# Toxoplasma gondii histone family DNA-binding protein (TGGT1_227970)

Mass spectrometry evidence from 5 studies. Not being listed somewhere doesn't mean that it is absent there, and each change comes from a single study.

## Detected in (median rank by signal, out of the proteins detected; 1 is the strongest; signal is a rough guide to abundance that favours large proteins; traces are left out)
- tachyzoites	#800 of 4400 (3 studies, 550 to 850)
- cultured cells	#700 of 2600 (1 study)

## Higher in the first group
- Toxoplasma gondii infection vs uninfected — cultured human cells — quantified only in infected (n=6)